Title: Effect of rapamycin on mouse lymph node B cells activated with anti-IgM, anti-CD40 and IL-4 [1-328 of 986]

Mouse lymph node B cells were activated with anti-IgM, which cross-links the B cell receptor, anti-CD40, which mimics T cell help, and IL-4. Cells were cultured with or without rapamycin. Rapamycin inhibits mTORC1, a kinase complex that couples nutrient and growth signals to protein synthesis, cell growth and proliferation.

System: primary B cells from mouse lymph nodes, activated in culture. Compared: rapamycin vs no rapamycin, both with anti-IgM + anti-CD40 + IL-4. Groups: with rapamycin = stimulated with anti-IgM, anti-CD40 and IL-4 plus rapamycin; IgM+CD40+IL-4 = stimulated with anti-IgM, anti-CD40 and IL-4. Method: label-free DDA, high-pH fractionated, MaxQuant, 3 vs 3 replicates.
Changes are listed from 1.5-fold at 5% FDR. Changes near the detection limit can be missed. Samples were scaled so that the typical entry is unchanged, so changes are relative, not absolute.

Of 6667 proteins compared, 397 were higher and 589 lower in “with rapamycin” than in “IgM+CD40+IL-4”.

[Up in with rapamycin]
- Zfp292 (Zinc finger protein 292) [Q9Z2U2]	55x
- Washc4 (WASH complex subunit 4) [Q3UMB9]	28x
- Calcoco1 (Calcium-binding and coiled-coil domain-containing protein 1) [Q8CGU1]	17x
- Zbtb10 (Zinc finger and BTB domain containing 10) [E9Q8X5]	15x
- Sipa1l3 (Signal-induced proliferation-associated 1-like protein 3) [G3X9J0]	13x
- Pdcd4 (Programmed cell death protein 4) [Q61823]	11x
- Zfp41 (Zinc finger protein 41) [Q02526]	8.7x
- Snrpe (Small nuclear ribonucleoprotein E) [P62305]	8.3x
- H2bc7/Hist1h2bp (Histone H2B type 1-F/J/L) [P10853]	7.8x
- Atg13 (Autophagy-related protein 13) [Q91YI1]	7.2x
- Crat (Carnitine O-acetyltransferase) [P47934]	6.8x
- Maf1 (Repressor of RNA polymerase III transcription MAF1 homolog) [Q9D0U6]	6.5x
- Igf2bp3 (Insulin-like growth factor 2 mRNA-binding protein 3) [Q9CPN8]	6.2x
- Poll (DNA polymerase lambda) [Q9QXE2]	6.2x
- Pnpla8 (Calcium-independent phospholipase A2-gamma) [Q8K1N1]	5.9x
- Rb1cc1 (RB1-inducible coiled-coil protein 1) [Q9ESK9]	5.3x
- Dop1b (Protein DOP1B) [Q3UHQ6]	5.2x
- Dap (Death-associated protein 1) [Q91XC8]	4.7x
- Cep162 (Centrosomal protein of 162 kDa) [Q6ZQ06]	4.6x
- B3gat3 (Galactosylgalactosylxylosylprotein 3-beta-glucuronosyltransferase 3) [P58158]	4.5x
- Snx29 (Sorting nexin-29) [Q9D3S3]	4.5x
- Jmy (Junction-mediating and -regulatory protein) [Q9QXM1]	4.4x
- Znf740 (Zinc finger protein 740) [Q6NZQ6]	4.3x
- Flot1 (Flotillin-1) [O08917]	4.2x
- Itgb7 (Integrin beta-7) [P26011]	4x
- Spi1 (Transcription factor PU.1) [P17433]	4x
- Inpp5k (Inositol polyphosphate 5-phosphatase K) [Q8C5L6]	4x
- Wdr45 (WD repeat domain phosphoinositide-interacting protein 4) [Q91VM3]	3.9x
- Aldh3b1 (Aldehyde dehydrogenase family 3 member B1) [Q80VQ0]	3.9x
- Cant1 (Soluble calcium-activated nucleotidase 1) [Q8VCF1]	3.8x
- Fcer2 (Low affinity immunoglobulin epsilon Fc receptor) [P20693]	3.8x
- Alg3 (Dol-P-Man:Man(5)GlcNAc(2)-PP-Dol alpha-1,3-mannosyltransferase) [Q8K2A8]	3.7x
- Coq8a (Atypical kinase COQ8A, mitochondrial) [Q60936]	3.5x
- Itgb3 (Integrin beta-3) [O54890]	3.5x
- Dcxr (L-xylulose reductase) [Q91X52]	3.4x
- Btg1 (Protein BTG1) [P62325]	3.3x
- Trim14 (Tripartite motif-containing protein 14) [Q8BVW3]	3.3x
- Cyhr1 (Cysteine and histidine-rich protein 1) [Q9QXA1]	3.3x
- Tubgcp6 (Gamma-tubulin complex component 6) [G5E8P0]	3.3x
- Nlrc4 (NLR family CARD domain-containing protein 4) [Q3UP24]	3.2x
- Mthfs (5-formyltetrahydrofolate cyclo-ligase) [Q9D110]	3.2x
- Flywch1 (FLYWCH-type zinc finger-containing protein 1) [Q8CI03]	3.2x
- Niban1 (Protein Niban 1) [Q3UW53]	3.2x
- Nsun6 (tRNA (cytosine(72)-C(5))-methyltransferase NSUN6) [Q7TS68]	3.1x
- Tyk2 (Non-receptor tyrosine-protein kinase TYK2) [Q9R117]	3.1x
- Dsp (Desmoplakin) [E9Q557]	3.1x
- Mbp (Myelin basic protein) [P04370]	3x
- Sidt2 (SID1 transmembrane family member 2) [Q8CIF6]	3x
- Bloc1s2 (Biogenesis of lysosome-related organelles complex 1 subunit 2) [Q9CWG9]	3x
- Kmt5c (Histone-lysine N-methyltransferase KMT5C) [Q6Q783]	2.8x
- Osbpl5 (Oxysterol-binding protein-related protein 5) [Q9ER64]	2.8x
- Scrn3 (Secernin-3) [Q3TMH2]	2.8x
- Sun2 (SUN domain-containing protein 2) [Q8BJS4]	2.8x
- Suox (Sulfite oxidase, mitochondrial) [Q8R086]	2.8x
- Syne1 (Nesprin-1) [Q6ZWR6]	2.8x
- Mlycd (Malonyl-CoA decarboxylase, mitochondrial) [Q99J39]	2.8x
- Fbxo6 (F-box only protein 6) [Q9QZN4]	2.8x
- Arap2 (Arf-GAP with Rho-GAP domain, ANK repeat and PH domain-containing protein 2) [Q8BZ05]	2.7x
- Man1a2 (Mannosyl-oligosaccharide 1,2-alpha-mannosidase IB) [P39098]	2.7x
- Zhx1 (Zinc fingers and homeoboxes protein 1) [P70121]	2.7x
- Igsf8 (Immunoglobulin superfamily member 8) [Q8R366]	2.7x
- Dcaf11 (DDB1- and CUL4-associated factor 11) [Q91VU6]	2.7x
- Kdsr (3-ketodihydrosphingosine reductase) [Q6GV12]	2.7x
- Cirbp (Cold-inducible RNA-binding protein) [P60824]	2.7x
- Clec2d (C-type lectin domain family 2 member D) [Q91V08]	2.6x
- Gimap3 (GTPase IMAP family member 3) [Q99MI6]	2.6x
- Acad10 (Acyl-CoA dehydrogenase family member 10) [Q8K370]	2.6x
- Ptgr3 (Prostaglandin reductase-3) [Q8BGC4]	2.6x
- Klc4 (Kinesin light chain 4) [Q9DBS5]	2.6x
- Vezf1 (Vascular endothelial zinc finger 1) [Q5SXC4]	2.6x
- Ramac (RNA guanine-N7 methyltransferase activating subunit) [Q9CQY2]	2.6x
- Atp5pf (ATP synthase peripheral stalk subunit F6, mitochondrial) [P97450]	2.5x
- Fyn (Tyrosine-protein kinase Fyn) [P39688]	2.5x
- Nucks1 (Nuclear ubiquitous casein and cyclin-dependent kinase substrate 1) [Q80XU3]	2.5x
- Jak2 (Tyrosine-protein kinase JAK2) [Q62120]	2.5x
- Fmo5 (Flavin-containing monooxygenase 5) [P97872]	2.5x
- Pdpr (Pyruvate dehydrogenase phosphatase regulatory subunit, mitochondrial) [Q7TSQ8]	2.5x
- Pacsin1 (Protein kinase C and casein kinase substrate in neurons protein 1) [Q61644]	2.5x
- Pdp1 ([Pyruvate dehydrogenase [acetyl-transferring]]-phosphatase 1, mitochondrial) [Q3UV70]	2.5x
- Slc9a1 (Sodium/hydrogen exchanger 1) [Q61165]	2.4x
- Cutc (Copper homeostasis protein cutC homolog) [Q9D8X1]	2.4x
- Itprip (Inositol 1,4,5-trisphosphate receptor-interacting protein) [Q3TNL8]	2.4x
- Bcas3 (BCAS3 microtubule associated cell migration factor) [Q8CCN5]	2.4x
- Slc2a6 (Solute carrier family 2, facilitated glucose transporter member 6) [Q3UDF0]	2.4x
- Nfkbia (NF-kappa-B inhibitor alpha) [Q9Z1E3]	2.4x
- Prxl2b (Prostamide/prostaglandin F synthase) [Q9DB60]	2.4x
- Bphl (Serine hydrolase BPHL) [Q8R164]	2.4x
- Chmp3 (Charged multivesicular body protein 3) [Q9CQ10]	2.4x
- Trpv2 (Transient receptor potential cation channel subfamily V member 2) [Q9WTR1]	2.4x
- Rdh12 (Retinol dehydrogenase 12) [Q8BYK4]	2.4x
- Uros (Uroporphyrinogen-III synthase) [P51163]	2.3x
- Pim1 (Serine/threonine-protein kinase pim-1) [P06803]	2.3x
- H1-3 (Histone H1.3) [P43277]	2.3x
- Cd79b (B-cell antigen receptor complex-associated protein beta chain) [P15530]	2.3x
- Fgr (Tyrosine-protein kinase Fgr) [P14234]	2.3x
- Crebrf (CREB3 regulatory factor) [Q8CDG5]	2.3x
- H3c2 (Histone H3.2) [P84228]	2.3x
- Hspa2 (Heat shock-related 70 kDa protein 2) [P17156]	2.3x
- Ndufaf1 (Complex I intermediate-associated protein 30, mitochondrial) [Q9CWX2]	2.3x
- H1-2 (Histone H1.2) [P15864]	2.2x
- Pold4 (DNA polymerase delta subunit 4) [Q9CWP8]	2.2x
- Snx9 (Sorting nexin-9) [Q91VH2]	2.2x
- Dhx57 (Putative ATP-dependent RNA helicase DHX57) [Q6P5D3]	2.2x
- Sh2d3c (SH2 domain-containing protein 3C) [Q9QZS8]	2.2x
- Gigyf1 (GRB10-interacting GYF protein 1) [Q99MR1]	2.2x
- Setd1b (Histone-lysine N-methyltransferase SETD1B) [Q8CFT2]	2.2x
- H2bc26/H2bu2 (Histone H2B type 3-B) [Q8CGP0]	2.2x
- Zbtb38 (Zinc finger and BTB domain-containing protein 38) [Q3LR78]	2.2x
- Ca2 (Carbonic anhydrase 2) [P00920]	2.2x
- Cryl1 (Lambda-crystallin homolog) [Q99KP3]	2.2x
- Kdm6a (Lysine-specific demethylase 6A) [O70546]	2.2x
- Ypel5 (Protein yippee-like 5) [P62700]	2.2x
- Gnpat (Dihydroxyacetone phosphate acyltransferase) [P98192]	2.2x
- Samd9l (Sterile alpha motif domain-containing protein 9-like) [Q69Z37]	2.2x

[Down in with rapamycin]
- Kif22 (Kinesin-like protein KIF22) [Q3V300]	120x
- Kif11 (Kinesin-like protein KIF11) [Q6P9P6]	44x
- Kif15 (Kinesin-like protein KIF15) [Q6P9L6]	34x
- Cdc6 (Cell division control protein 6 homolog) [O89033]	23x
- Rrm2 (Ribonucleoside-diphosphate reductase subunit M2) [P11157]	20x
- Zwilch (Protein zwilch homolog) [Q8R060]	16x
- Ncapg (Non-SMC condensin I complex, subunit G) [E9PWG6]	15x
- Aurkb (Aurora kinase B) [O70126]	15x
- Fam111a (Serine protease FAM111A) [Q9D2L9]	15x
- Dsn1 (Kinetochore-associated protein DSN1 homolog) [Q9CYC5]	14x
- Cit (Citron Rho-interacting kinase) [P49025]	12x
- Hip1 (Huntingtin-interacting protein 1) [Q8VD75]	12x
- Cdca5 (Sororin) [Q9CPY3]	12x
- Spdl1 (Protein Spindly) [Q923A2]	12x
- Rad54l (DNA repair and recombination protein RAD54-like) [P70270]	12x
- Chtf18 (Chromosome transmission fidelity protein 18 homolog) [Q8BIW9]	11x
- Cdk1 (Cyclin-dependent kinase 1) [P11440]	11x
- Bub1b (Mitotic checkpoint serine/threonine-protein kinase BUB1 beta) [Q9Z1S0]	11x
- Pvr (Poliovirus receptor) [Q8K094]	11x
- Cdc45 (Cell division control protein 45 homolog) [Q9Z1X9]	10x
- Mcm10 (Protein MCM10 homolog) [Q0VBD2]	10x
- E2f3 (Transcription factor E2F3) [O35261]	9.6x
- Farp2 (FERM, ARHGEF and pleckstrin domain-containing protein 2) [Q91VS8]	9.2x
- C3 (Complement C3) [P01027]	9x
- Mki67 (Proliferation marker protein Ki-67) [E9PVX6]	8.8x
- Utp14b (U3 small nucleolar RNA-associated protein 14 homolog B) [Q6EJB6]	8.7x
- Ncapg2 (Condensin-2 complex subunit G2) [Q6DFV1]	8.7x
- Crabp2 (Cellular retinoic acid-binding protein 2) [P22935]	8.5x
- Tpgs1 (Tubulin polyglutamylase complex subunit 1) [Q99MS8]	8.3x
- P4ha1 (Prolyl 4-hydroxylase subunit alpha-1) [Q60715]	8.2x
- Asns (Asparagine synthetase [glutamine-hydrolyzing]) [Q61024]	7.8x
- Flvcr1 (Choline/ethanolamine transporter FLVCR1) [B2RXV4]	7.8x
- Kif20b (Kinesin-like protein KIF20B) [Q80WE4]	7.6x
- Arhgap24 (Rho GTPase-activating protein 24) [Q8C4V1]	7.5x
- Pex6 (Peroxisomal ATPase PEX6) [Q99LC9]	7.5x
- Grn (Progranulin) [P28798]	7.5x
- Nudt19 (Acyl-coenzyme A diphosphatase NUDT19) [P11930]	7.5x
- Zcchc2 (Zinc finger CCHC domain-containing protein 2) [Q69ZB8]	7.5x
- Melk (Maternal embryonic leucine zipper kinase) [Q61846]	7.4x
- Birc5 (Baculoviral IAP repeat-containing protein 5) [O70201]	7.4x
- Rad51ap1 (RAD51-associated protein 1) [Q8C551]	7.3x
- Pclaf (PCNA-associated factor) [Q9CQX4]	7.3x
- Dtl (Denticleless protein homolog) [Q3TLR7]	7.3x
- Kifc1 (Kinesin-like protein KIFC1) [Q9QWT9]	7.2x
- Plxnb2 (Plexin-B2) [B2RXS4]	7.2x
- Slc1a4 (Neutral amino acid transporter A) [O35874]	7.1x
- Top2a (DNA topoisomerase 2-alpha) [Q01320]	6.9x
- Tacc3 (Transforming acidic coiled-coil-containing protein 3) [Q9JJ11]	6.7x
- Dag1 (Dystroglycan 1) [Q62165]	6.5x
- Pms1 (PMS1 homolog 1, mismatch repair system component) [Q8K119]	6.4x
- Pole2 (DNA polymerase epsilon subunit 2) [O54956]	6.3x
- Ncapd3 (Condensin-2 complex subunit D3) [Q6ZQK0]	6.1x
- Kctd5 (BTB/POZ domain-containing protein KCTD5) [Q8VC57]	6x
- Csrp2 (Cysteine and glycine-rich protein 2) [P97314]	5.9x
- Kntc1 (Kinetochore-associated protein 1) [Q8C3Y4]	5.8x
- Cep85 (Centrosomal protein of 85 kDa) [Q8BMK0]	5.6x
- Tns3 (Tensin-3) [Q5SSZ5]	5.6x
- Pex16 (Peroxisomal membrane protein PEX16) [Q91XC9]	5.4x
- Armc5 (Armadillo repeat-containing protein 5) [Q5EBP3]	5.4x
- Chaf1b (Chromatin assembly factor 1 subunit B) [Q9D0N7]	5.4x
- Ercc6l (DNA excision repair protein ERCC-6-like) [Q8BHK9]	5.4x
- Gins1 (DNA replication complex GINS protein PSF1) [Q9CZ15]	5.2x
- Ncaph (Condensin complex subunit 2) [Q8C156]	5.2x
- Mix23 (Protein MIX23) [Q8R3Q6]	5.1x
- Klhdc3 (Kelch domain-containing protein 3) [Q8VEM9]	5.1x
- DSCC1 (Sister chromatid cohesion protein DCC1) [Q14AI0]	5x
- Pmm1 (Phosphomannomutase 1) [O35621]	5x
- Dlgap5 (Disks large-associated protein 5) [Q8K4R9]	5x
- Ccne1 (G1/S-specific cyclin-E1) [Q61457]	4.9x
- Zc3h7a (Zinc finger CCCH type containing 7 A) [E9PWW6]	4.9x
- Ireb2 (Iron-responsive element-binding protein 2) [Q811J3]	4.8x
- Ext2 (Exostosin-2) [P70428]	4.7x
- Alkbh1 (Nucleic acid dioxygenase ALKBH1) [P0CB42]	4.7x
- Chaf1a (Chromatin assembly factor 1 subunit A) [Q9QWF0]	4.6x
- Polrmt (DNA-directed RNA polymerase, mitochondrial) [Q8BKF1]	4.5x
- Mlkl (Mixed lineage kinase domain-like protein) [Q9D2Y4]	4.5x
- Nxn (Nucleoredoxin) [P97346]	4.5x
- Dhrs13 (Dehydrogenase/reductase SDR family member 13) [Q5SS80]	4.5x
- Pole (DNA polymerase epsilon catalytic subunit A) [Q9WVF7]	4.5x
- Zfyve16 (Zinc finger FYVE domain-containing protein 16) [Q80U44]	4.4x
- Amd1/Amd2 (S-adenosylmethionine decarboxylase proenzyme 1) [P0DMN7]	4.3x
- Dck (Deoxycytidine kinase) [P43346]	4.3x
- Topors (E3 ubiquitin-protein ligase Topors) [Q80Z37]	4.3x
- Ap4e1 (AP-4 complex subunit epsilon-1) [Q80V94]	4.2x
- Fry (Protein furry homolog) [E9Q8I9]	4.1x
- Mcm8 (DNA helicase MCM8) [Q9CWV1]	4.1x
- Ift25 (Intraflagellar transport protein 25 homolog) [Q9D6H2]	4x
- Bcat1 (Branched-chain-amino-acid aminotransferase, cytosolic) [P24288]	4x
- Tbc1d22b (TBC1 domain family, member 22B) [Q80VE5]	4x
- Pusl1 (tRNA pseudouridine synthase-like 1) [A2ADA5]	4x
- Pdcd2l (Programmed cell death protein 2-like) [Q8C5N5]	4x
- Lsm11 (U7 snRNA-associated Sm-like protein LSm11) [Q8BUV6]	4x
- Stard7 (StAR-related lipid transfer protein 7, mitochondrial) [Q8R1R3]	4x
- Srebf2 (Sterol regulatory element-binding protein 2) [Q3U1N2]	4x
- Commd1 (COMM domain-containing protein 1) [Q8K4M5]	3.9x
- Abcb1b (ATP-dependent translocase ABCB1) [P06795]	3.9x
- Trpc4ap (Short transient receptor potential channel 4-associated protein) [Q9JLV2]	3.9x
- Sufu (Suppressor of fused homolog) [Q9Z0P7]	3.9x
- Ptcd1 (Pentatricopeptide repeat-containing protein 1, mitochondrial) [Q8C2E4]	3.9x
- Larp1b (La ribonucleoprotein 1B) [F6U5V1]	3.9x
- Hpgds (Hematopoietic prostaglandin D synthase) [Q9JHF7]	3.9x
- Klhl9 (Kelch-like protein 9) [Q6ZPT1]	3.8x
- Tmem131 (Transmembrane protein 131) [O70472]	3.8x
- Chka (Choline kinase alpha) [O54804]	3.8x
- Lztr1 (Leucine-zipper-like transcriptional regulator 1) [Q9CQ33]	3.8x
- Fignl1 (Fidgetin-like protein 1) [Q8BPY9]	3.8x
- Dcaf15 (DDB1- and CUL4-associated factor 15) [Q6PFH3]	3.6x
- Fpgs (Folylpolyglutamate synthase, mitochondrial) [P48760]	3.6x
- Gins3 (DNA replication complex GINS protein PSF3) [Q9CY94]	3.6x
- Ahsa2 (Activator of 90 kDa heat shock protein ATPase homolog 2) [Q8N9S3]	3.6x
- Pnpla6 (Patatin-like phospholipase domain-containing protein 6) [Q3TRM4]	3.6x
- Naa16 (N-alpha-acetyltransferase 16, NatA auxiliary subunit) [Q9DBB4]	3.5x
- Zc3h8 (Zinc finger CCCH domain-containing protein 8) [Q9JJ48]	3.5x
- Rmdn3 (Regulator of microtubule dynamics protein 3) [Q3UJU9]	3.5x
- Rassf1 (Ras association domain-containing protein 1) [Q99MK9]	3.5x

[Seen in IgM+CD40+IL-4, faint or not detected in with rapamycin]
- Cdca8 (Borealin) [Q8BHX3]	3/3 replicates
- Kif4 (Chromosome-associated kinesin KIF4) [P33174]	3/3 replicates
- Tpx2 (Targeting protein for Xklp2) [A2APB8]	3/3 replicates
- Scd2/Scd3 (Stearoyl-CoA desaturase 2) [P13011]	3/3 replicates
- Brca1 (Breast cancer type 1 susceptibility protein homolog) [P48754]	3/3 replicates
- Gmnn (Geminin) [O88513]	3/3 replicates
- Esco2 (N-acetyltransferase ESCO2) [Q8CIB9]	3/3 replicates
- Mtbp (Mdm2-binding protein) [Q8BJS8]	3/3 replicates
- Cdca2 (Cell division cycle-associated protein 2) [Q14B71]	3/3 replicates
- Kdm4c (Lysine-specific demethylase 4C) [Q8VCD7]	3/3 replicates
- Akap1 (A-kinase anchor protein 1, mitochondrial) [O08715]	3/3 replicates
- Kif2c (Kinesin-like protein KIF2C) [Q922S8]	3/3 replicates
- Dcaf10 (DDB1- and CUL4-associated factor 10) [A2AKB9]	3/3 replicates
- Lrrc58 (Leucine-rich repeat-containing protein 58) [Q3UGP9]	3/3 replicates
- Gtse1 (G2 and S phase-expressed protein 1) [Q8R080]	3/3 replicates
- Usp33 (Ubiquitin carboxyl-terminal hydrolase 33) [Q8R5K2]	3/3 replicates
- Spc25 (Kinetochore protein Spc25) [Q3UA16]	3/3 replicates
- Donson (Protein downstream neighbor of Son) [Q9QXP4]	3/3 replicates
- Mybl2 (Myb-related protein B) [P48972]	3/3 replicates
- Bub1 (Mitotic checkpoint serine/threonine-protein kinase BUB1) [O08901]	3/3 replicates
- Diaph3 (Protein diaphanous homolog 3) [Q9Z207]	3/3 replicates
- Brip1 (Fanconi anemia group J protein homolog) [Q5SXJ3]	3/3 replicates
- Racgap1 (Rac GTPase-activating protein 1) [Q9WVM1]	3/3 replicates
- Usp37 (Ubiquitin carboxyl-terminal hydrolase 37) [Q8C0R0]	3/3 replicates
- Bard1 (BRCA1-associated RING domain protein 1) [O70445]	3/3 replicates
- Pttg1 (Securin) [Q9CQJ7]	3/3 replicates
- Dnajc25 (DnaJ homolog subfamily C member 25) [A2ALW5]	3/3 replicates
- Q3TEI4 (Uncharacterized protein C15orf39 homolog)	3/3 replicates
- Mis18a (Protein Mis18-alpha) [Q9CZJ6]	3/3 replicates
- Parvb (Beta-parvin) [Q9ES46]	3/3 replicates
- Itga6 (Integrin alpha-6) [Q61739]	3/3 replicates
- Ca13 (Carbonic anhydrase 13) [Q9D6N1]	3/3 replicates
- Pdss2 (All trans-polyprenyl-diphosphate synthase PDSS2) [Q33DR3]	3/3 replicates
- Fads1 (Acyl-CoA (8-3)-desaturase) [Q920L1]	3/3 replicates
- Plk1 (Serine/threonine-protein kinase PLK1) [Q07832]	3/3 replicates
- Fbxo5 (F-box only protein 5) [Q7TSG3]	3/3 replicates
- Fads2 (Acyl-CoA 6-desaturase) [Q9Z0R9]	3/3 replicates
- Mid1ip1 (Mid1-interacting protein 1) [Q9CQ20]	3/3 replicates
- Hjurp (Holliday junction recognition protein) [Q6PG16]	3/3 replicates
- Eurl (Protein EURL homolog) [Q9D7G4]	3/3 replicates
- Dna2 (DNA replication ATP-dependent helicase/nuclease DNA2) [Q6ZQJ5]	3/3 replicates
- Mtres1 (Mitochondrial transcription rescue factor 1) [Q9CQF4]	3/3 replicates
- Trmo (tRNA (adenine(37)-N6)-methyltransferase) [Q562D6]	3/3 replicates
- Pak4 (Serine/threonine-protein kinase PAK 4) [Q8BTW9]	3/3 replicates
- Bloc1s6 (Biogenesis of lysosome-related organelles complex 1 subunit 6) [Q9R0C0]	3/3 replicates
- Dzip3 (E3 ubiquitin-protein ligase DZIP3) [Q7TPV2]	3/3 replicates
- Sdhaf3 (Succinate dehydrogenase assembly factor 3, mitochondrial) [Q8BQU3]	3/3 replicates
- Il12rb1 (Interleukin-12 receptor subunit beta-1) [Q60837]	3/3 replicates
- Zbed6 (Zinc finger BED domain-containing protein 6) [D2EAC2]	3/3 replicates
- Fanca (Fanconi anemia group A protein homolog) [Q9JL70]	3/3 replicates
- Glt8d1 (Glycosyltransferase 8 domain-containing protein 1) [Q6NSU3]	3/3 replicates
- Atp7a (Copper-transporting ATPase 1) [Q64430]	3/3 replicates
- Ect2 (Protein ECT2) [Q07139]	3/3 replicates
- Cdk8 (Cyclin-dependent kinase 8) [Q8R3L8]	3/3 replicates
- Aurka (Aurora kinase A) [P97477]	3/3 replicates
- Sfmbt1 (Scm-like with four MBT domains protein 1) [Q9JMD1]	3/3 replicates
- Knl1 (Outer kinetochore KNL1 complex subunit KNL1) [Q66JQ7]	3/3 replicates
- Chpf (Chondroitin sulfate synthase 2) [Q6IQX7]	3/3 replicates
- Ska3 (SKA complex subunit 3) [Q8C263]	3/3 replicates
- Stk3 (Serine/threonine-protein kinase 3) [Q9JI10]	3/3 replicates
- E2f8 (Transcription factor E2F8) [Q58FA4]	3/3 replicates
- Wrn (Bifunctional 3'-5' exonuclease/ATP-dependent helicase WRN) [O09053]	3/3 replicates
- Ube2c (Ubiquitin-conjugating enzyme E2 C) [Q9D1C1]	3/3 replicates
- Mbnl2 (Muscleblind-like protein 2) [Q8C181]	3/3 replicates
- Ckap2l (Cytoskeleton-associated protein 2-like) [Q7TS74]	3/3 replicates
- Tnfrsf8 (Tumor necrosis factor receptor superfamily member 8) [Q60846]	3/3 replicates
- Rfwd3 (E3 ubiquitin-protein ligase RFWD3) [Q8CIK8]	3/3 replicates
- Rnf19b (E3 ubiquitin-protein ligase RNF19B) [A2A7Q9]	3/3 replicates
- Kif18b (Kinesin-like protein KIF18B) [Q6PFD6]	3/3 replicates
- Snx18 (Sorting nexin-18) [Q91ZR2]	3/3 replicates
- Bcl9 (B-cell CLL/lymphoma 9 protein) [Q9D219]	3/3 replicates
- Mis18bp1 (Mis18-binding protein 1) [Q80WQ8]	3/3 replicates
- Cenpt (Centromere protein T) [Q3TJM4]	3/3 replicates
- Traip (E3 ubiquitin-protein ligase TRAIP) [Q8VIG6]	3/3 replicates
- Hrob (Homologous recombination OB-fold protein) [Q32P12]	3/3 replicates
- Tet2 (Methylcytosine dioxygenase TET2) [Q4JK59]	3/3 replicates
- Cenpo (Centromere protein O) [Q8K015]	3/3 replicates
- Nsl1 (Kinetochore-associated protein NSL1 homolog) [Q8K305]	3/3 replicates
- Mul1 (Mitochondrial ubiquitin ligase activator of NFKB 1) [Q8VCM5]	3/3 replicates
- Top1mt (DNA topoisomerase I, mitochondrial) [Q8R4U6]	3/3 replicates
- Rab31 (Ras-related protein Rab-31) [Q921E2]	3/3 replicates
- Alkbh4 (Alpha-ketoglutarate-dependent dioxygenase alkB homolog 4) [Q9D8F1]	3/3 replicates
- Lrr1 (Leucine-rich repeat protein 1) [D3YY91]	3/3 replicates
- Mpeg1 (Macrophage-expressed gene 1 protein) [A1L314]	3/3 replicates
- Clcn4 (H(+)/Cl(-) exchange transporter 4) [Q61418]	3/3 replicates
- Faap24 (Fanconi anemia core complex-associated protein 24) [Q8BHL6]	3/3 replicates
- Znf609 (Zinc finger protein 609) [Q8BZ47]	3/3 replicates
- Get1 (Guided entry of tail-anchored proteins factor 1) [Q8K0D7]	3/3 replicates
- Nnt (NAD(P) transhydrogenase, mitochondrial) [Q61941]	3/3 replicates
- Fancg (Fanconi anemia group G protein homolog) [Q9EQR6]	3/3 replicates
- Spindoc (Spindlin interactor and repressor of chromatin-binding protein) [Q05AH6]	3/3 replicates
- Tet3 (Methylcytosine dioxygenase TET3) [Q8BG87]	3/3 replicates
- Aste1 (Single-strand DNA endonuclease ASTE1) [Q8BIR2]	3/3 replicates
- P01662 (Ig kappa chain V-III region ABPC 22/PC 9245)	3/3 replicates
- Cenpp (Centromere protein P) [Q9CZ92]	3/3 replicates
- Ptprs (Receptor-type tyrosine-protein phosphatase S) [B0V2N1]	3/3 replicates
- Btbd10 (BTB/POZ domain-containing protein 10) [Q80X66]	3/3 replicates
- Naaa (N-acylethanolamine-hydrolyzing acid amidase) [Q9D7V9]	3/3 replicates
- Ercc8 (DNA excision repair protein ERCC-8) [Q8CFD5]	3/3 replicates

Rapamycin-treated cells have much lower levels of mitotic and DNA replication proteins, including Kif11, Aurkb, Cdk1, Ki-67, Cdc6 and Rrm2, consistent with slowed proliferation. Pdcd4, the RNA polymerase III repressor Maf1 and the autophagy-initiation proteins Atg13 and Rb1cc1 are higher; mTORC1 signalling normally restrains all four. Many changes are likely indirect consequences of reduced growth and division and not direct mTORC1 targets.